Title: SPATA31D1 – Spermatogenesis-associated protein 31D1, Homo sapiens

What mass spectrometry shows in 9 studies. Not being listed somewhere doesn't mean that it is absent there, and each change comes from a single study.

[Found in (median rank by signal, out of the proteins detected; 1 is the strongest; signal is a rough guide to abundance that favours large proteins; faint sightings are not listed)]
* sperm	#1000 of 4500 (6 studies, 520 to 3300)
* Merkel cell carcinoma xenograft tumor (Homo sapiens with Mus musculus)	#5900 of 11000 (1 study)

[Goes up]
* osteogenic induction for 14 days vs growth medium (day 0), mock control cells [human ASC/TERT1 adipose-derived mesenchymal stem cells carrying an empty vector]: 2.8× (n=3)
* osteogenic induction for 14 days vs growth medium (day 0), control shRNA cells [human ASC/TERT1 adipose-derived mesenchymal stem cells carrying a control shRNA vector]: 2× (n=3)
* 48 h after enzymatic dissociation vs undissociated monolayer [human induced pluripotent stem cell-derived retinal pigment epithelium monolayers]: 1.9× (n=3)

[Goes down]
* 12 h after enzymatic dissociation vs undissociated monolayer [human induced pluripotent stem cell-derived retinal pigment epithelium monolayers]: 1.6× (n=3)